Title: Agmatine

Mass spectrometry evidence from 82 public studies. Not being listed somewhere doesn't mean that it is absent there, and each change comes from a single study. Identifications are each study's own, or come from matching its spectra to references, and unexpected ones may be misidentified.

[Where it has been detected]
• feces (Homo sapiens): 6 studies
• cecal contents (Mus musculus): 5 studies
• feces (Mus musculus): 4 studies
• feces (microbial community with Homo sapiens): 3 studies
• whole plant (Arabidopsis thaliana): 2 studies
• leaf (Arabidopsis thaliana): 2 studies
• blood plasma (Homo sapiens): 2 studies
• blood plasma (Mus musculus): 2 studies
• colon contents (Mus musculus): 2 studies
• eggs (Aedes albopictus): 1 study
• edible part (Allium sativum): 1 study
• seedling shoots (Arabidopsis thaliana): 1 study
• inflorescence (Arabidopsis thaliana): 1 study
• root (Arabidopsis thaliana): 1 study
• cultured cells (Aspergillus section Flavi): 1 study
• whole animal (Caenorhabditis elegans): 1 study
• edible part (Capsicum annuum): 1 study
• feces (Ceratotherium simum simum): 1 study
• mother bulb (Corydalis yanhusuo): 1 study
• son bulb (Corydalis yanhusuo): 1 study
• plant extract (Cyrtopodium glutiniferum): 1 study
• whole body (Drosophila melanogaster): 1 study
• head (Drosophila melanogaster): 1 study
• whole body (Drosophila pseudoobscura): 1 study
• whole body (Drosophila sechellia): 1 study
• whole body (Drosophila simulans): 1 study
• fruit (Eriobotrya japonica): 1 study
• cultured cells (Escherichia coli): 1 study
• cultured cells (Fusobacterium nucleatum): 1 study
• plant tissue (Glycine max): 1 study
• edible part (Glycine max): 1 study
• A549 cells (Homo sapiens): 1 study
• tibia (Homo sapiens): 1 study
• cerebrospinal fluid (Homo sapiens): 1 study
• jejunum lumen (Homo sapiens): 1 study
• HOG cells (Homo sapiens): 1 study
• thyroid (Homo sapiens): 1 study
• blood serum (Homo sapiens): 1 study
• peripheral blood mononuclear cells (Homo sapiens): 1 study
• esophagus (Homo sapiens): 1 study
• glioblastoma cells (Homo sapiens): 1 study
• embryo (Hordeum vulgare): 1 study
• small intestinal content (Mus musculus): 1 study
• bone marrow (Mus musculus): 1 study
• feces (Mus musculus with Bacteroides acidifaciens): 1 study
• feces (Mus musculus with Clostridia): 1 study
• feces (Mus musculus with Escherichia coli): 1 study
• cecal contents (Mus musculus with Bacteroides thetaiotaomicron with Collinsella aerofaciens with Eubacterium rectale with Parabacteroides distasonis with Edwardsiella tarda): 1 study
• cecal contents (Mus musculus with Bacteroides thetaiotaomicron with Collinsella aerofaciens with Eubacterium rectale with Parabacteroides distasonis with Edwardsiella tarda with Clostridium sporogenes): 1 study
• cecal contents (Mus musculus with Bacteroides thetaiotaomicron): 1 study
• cecal contents (Mus musculus with Clostridium sporogenes): 1 study
• cecal contents (Mus musculus with Anaerostipes sp.): 1 study
• cecal contents (Mus musculus with Citrobacter portucalensis): 1 study
• feces (Mus musculus with Bacteroides thetaiotaomicron): 1 study
• feces (Mus musculus with Clostridium sporogenes): 1 study
• feces (Mus musculus with Anaerostipes sp.): 1 study
• feces (Mus musculus with Citrobacter portucalensis): 1 study
• urine (Mus musculus): 1 study
• urine (Mus musculus with Bacteroides thetaiotaomicron with Collinsella aerofaciens with Eubacterium rectale with Parabacteroides distasonis with Edwardsiella tarda): 1 study
• urine (Mus musculus with Bacteroides thetaiotaomicron with Collinsella aerofaciens with Eubacterium rectale with Parabacteroides distasonis with Edwardsiella tarda with Clostridium sporogenes): 1 study
• urine (Mus musculus with Citrobacter portucalensis): 1 study
• blood serum (Mus musculus with Anaerostipes sp.): 1 study
• blood serum (Mus musculus with Citrobacter portucalensis): 1 study
• urine (Mus musculus with Bacteroides thetaiotaomicron): 1 study
• urine (Mus musculus with Clostridium sporogenes): 1 study
• kidney (Mus musculus): 1 study
• cecum (Mus musculus with Escherichia coli): 1 study
• cecum (Mus musculus): 1 study
• cecum (Mus musculus with microbial community): 1 study
• tumor-associated myeloid cells (Mus musculus): 1 study
• cecal contents (Mus musculus with Eggerthella lenta): 1 study
• large intestine contents (Mus musculus): 1 study
• large intestine contents (Mus musculus with Eggerthella lenta): 1 study
• small intestine contents (Mus musculus): 1 study
• small intestine contents (Mus musculus with Eggerthella lenta): 1 study
• dorsal root ganglion (Mus musculus): 1 study
• bone marrow-derived macrophages (Mus musculus): 1 study
• microglia (Mus musculus): 1 study
• stomach contents (Mus musculus): 1 study
• proximal small intestine contents (Mus musculus): 1 study
• cerebral cortex (Mus musculus): 1 study
• brain (Mus musculus): 1 study
• flag leaf (Oryza sativa): 1 study
• leaf (Oryza sativa): 1 study
• rumen fluid (Ovis aries): 1 study
• coral (Pavona decussata): 1 study
• cultured cells (Porphyromonas gingivalis): 1 study
• cultured cells (Prochlorococcus marinus): 1 study
• cultured cells (Prochlorococcus marinus with Prochlorococcus phage P-SSP7): 1 study
• hippocampus (Rattus norvegicus): 1 study
• cortex (Rattus norvegicus): 1 study
• hypothalamus (Rattus norvegicus): 1 study
• colon (Rattus norvegicus): 1 study
• spleen (Rattus norvegicus): 1 study
• ovary (Rattus norvegicus): 1 study
• small intestine (Rattus norvegicus): 1 study
• adult female worms (Schistosoma mansoni): 1 study
• plant tissue (Selaginella moellendorffii): 1 study
• edible part (Spinacia oleracea): 1 study
• cultured cells (Veillonella parvula): 1 study
• tadpole (Xenopus tropicalis): 1 study
• gut (microbial community with Mus musculus): 1 study
• small intestine contents (microbial community with Mus musculus): 1 study
• cecal contents (microbial community with Mus musculus): 1 study
• feces (microbial community with Nasua nasua): 1 study
• feces (microbial community with Ursus thibetanus): 1 study
• feces (microbial community with Mus musculus): 1 study
• small intestine lumen (microbial community with Homo sapiens): 1 study
• stool (microbial community with Homo sapiens): 1 study
• seawater (microbial community): 1 study
• sea ice (microbial community): 1 study
• oceanic water column (microbial community): 1 study

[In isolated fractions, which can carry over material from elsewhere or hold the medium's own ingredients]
• cultured cells, culture medium (Eggerthella lenta): 1 study
• HT-29 cells, culture medium (Homo sapiens): 1 study
• Caco-2 cells, culture medium (Homo sapiens): 1 study
• cultured cells, culture medium (Veillonella parvula): 1 study
• reactor water, culture medium (microbial community): 1 study

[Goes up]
• 0.15% MgSO4 vs 0.01% MgSO4, in biofilms of Escherichia coli grown for 72 h in CFA medium: 1.6-fold (n=5)
• five-member bacterial community vs germ-free, in cecal contents of adult male Swiss Webster mice: 3.1-fold (n=9)
• six-member bacterial community vs germ-free, in cecal contents of adult male Swiss Webster mice: 5.4-fold (n=9)
• Bacteroides thetaiotaomicron mono-colonization vs germ-free, in cecal contents of adult male Swiss Webster mice: 5-fold (n=4)
• Clostridium sporogenes mono-colonization vs germ-free, in cecal contents of adult male Swiss Webster mice: 3.1-fold (n=4)
• Citrobacter portucalensis mono-colonization vs germ-free, in cecal contents of adult male Swiss Webster mice: 5.7-fold (n=8)
• fiber-rich vs fiber-free diet, both colonized with 14SM, in cecal contents of BALB/c mice colonized with a 14-member synthetic human gut microbiota: 2.6-fold (n=4)
• 14SM colonization vs germ-free, both on fiber-rich diet, in cecal contents of BALB/c mice colonized with a 14-member synthetic human gut microbiota vs cecal contents of germ-free BALB/c mice: 2.4-fold (n=4)
• Bacteroides acidifaciens colonization vs germ-free, in feces of germ-free C57BL/6 mice: 4-fold (n=4)
• Clostridia consortium colonization vs germ-free, in feces of germ-free C57BL/6 mice: 8.4-fold (n=4)
• Escherichia coli colonization vs germ-free, in feces of germ-free C57BL/6 mice: 13-fold (n=3)
• Bacteroides thetaiotaomicron mono-colonization vs germ-free, in feces of adult male Swiss Webster mice: 3.9-fold (n=4)
• Clostridium sporogenes mono-colonization vs germ-free, in feces of adult male Swiss Webster mice: 5.5-fold (n=4)
• Citrobacter portucalensis mono-colonization vs germ-free, in feces of adult male Swiss Webster mice: 5.2-fold (n=8)
• mild drought vs well watered, both nitrogen sufficient, in shoots of Arabidopsis thaliana accession Col-0: 1.8-fold (n=7)
• mild drought vs well watered, both nitrogen sufficient, in shoots of Arabidopsis thaliana accession Bur-0: 2-fold (n=7)

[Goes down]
• IL-4 (20 ng/ml, 16 h) vs untreated, in wild-type, in bone marrow-derived macrophages from C57BL/6J mice: 5.9-fold (n=4)
• streptomycin treatment vs untreated, in cecal contents of adult C57BL/6 mice: 2.8-fold (n=4)
• lactate plus nitrate vs nitrate alone, in Veillonella parvula cells grown anaerobically in SK medium: 3-fold (n=3)
• high-dose P-SSP7 infection vs no virus, 24 h, in non-axenic Prochlorococcus MED4 cultures with associated heterotrophic bacteria: 30-fold (n=3)
• high-dose P-SSP7 infection vs no virus, 48 h, in non-axenic Prochlorococcus MED4 cultures with associated heterotrophic bacteria: quantified only in Control 48 h (n=3)
• age 24 months vs birth, in feces of infants and young children: 4.6-fold (n=40)
• specific pathogen free microbiota vs germ-free, in feces of adult male C57BL/6 mice: 3.2-fold (n=6)
• maturity period vs expansion period, in mother bulbs of field-grown Corydalis yanhusuo: 2.8-fold (n=3)
• nitrogen deficiency vs nitrogen sufficient, both well watered, in shoots of Arabidopsis thaliana accession Col-0: 12-fold (n=6)
• nitrogen deficiency vs nitrogen sufficient, both well watered, in shoots of Arabidopsis thaliana accession Bur-0: 10-fold (n=7)
• nitrogen deficiency vs nitrogen sufficient, both well watered, in shoots of Arabidopsis thaliana accession Cvi-0: 7.3-fold (n=7)
• combined drought and nitrogen deficiency vs well watered nitrogen sufficient, in shoots of Arabidopsis thaliana accession Cvi-0: 2.9-fold (n=8)
• maturity period vs expansion period, in son bulbs of field-grown Corydalis yanhusuo: 5.4-fold (n=3)
• conventional microbiota vs germ-free, in urine of adult male Swiss Webster mice: 1.9-fold (n=3)
• fasting for 4 hours vs fed ad libitum, in whole Caenorhabditis elegans worms: 3.1-fold (n=3)

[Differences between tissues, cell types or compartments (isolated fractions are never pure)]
• son bulb vs mother bulb, expansion period, in Corydalis yanhusuo: 1.8-fold higher (n=3)